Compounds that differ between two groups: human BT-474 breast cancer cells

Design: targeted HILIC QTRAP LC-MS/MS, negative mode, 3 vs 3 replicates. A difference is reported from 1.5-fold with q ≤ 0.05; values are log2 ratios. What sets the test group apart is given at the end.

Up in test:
* 4-Aminobenzoic acid | +2.9, 3/3 agree
* Lactic acid | +2.4, 3/3 agree
* Lysine | +2.2, 3/3 agree
* NADH | +1.7, 3/3 agree
* Citrulline | +1.6, 3/3 agree
* Cystine | +1.6, 3/3 agree
* Lauroyl-CoA | +1.4, 3/3 agree
* Arginine | +1.1, 3/3 agree
* Valine | +1.0, 3/3 agree
* Propionic acid | +0.9, 3/3 agree
* Phenylalanine | +0.9, 3/3 agree
* Histidine | +0.8, 3/3 agree
* Tryptophan | +0.7, 3/3 agree
* Leucine | +0.7, 3/3 agree
* Isoleucine | +0.6, 3/3 agree
* Threonine | +0.6, 3/3 agree
* Folic acid | +0.6, 3/3 agree

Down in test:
* Succinyl-CoA | -4.9, 3/3 agree
* Succinic acid | -4.7, 3/3 agree
* Oxaloacetic acid | -4.0, 3/3 agree
* 2-Oxoglutaric acid | -3.8, 3/3 agree
* Propionyl-CoA | -2.8, 3/3 agree
* Malonyl-CoA | -2.4, 3/3 agree
* Palmitoyl-CoA | -1.4, 3/3 agree
* Fumaric acid | -1.3, 3/3 agree
* Butyryl-CoA | -1.1, 3/3 agree
* Malic acid | -1.1, 3/3 agree
* Pantothenic acid | -1.0, 3/3 agree
* Aspartic acid | -1.0, 3/3 agree
* NAD+ | -0.8, 3/3 agree
* Glutamic acid | -0.8, 3/3 agree
* Uric acid | -0.8, 3/3 agree
* Asparagine | -0.7, 3/3 agree
* myo-Inositol | -0.6, 3/3 agree
* FAD | -0.6, 3/3 agree
* Taurine | -0.6, 3/3 agree

The two groups: 2 µM rotenone vs untreated (24 h). BT-474 human breast cancer cells were exposed to 2 µM rotenone or to DMSO vehicle for 24 h. Rotenone inhibits respiratory complex I, which oxidizes mitochondrial NADH. Cell extracts were analysed by targeted HILIC tandem mass spectrometry in negative ion mode.

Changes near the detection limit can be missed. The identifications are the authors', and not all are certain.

Succinyl-CoA, succinate, oxaloacetate and 2-oxoglutarate are depleted 14- to 29-fold, and NADH rises 3.1-fold. Essential amino acids such as phenylalanine, histidine, tryptophan, leucine and isoleucine are 1.6- to 1.9-fold higher, possibly because slower growth uses less of them.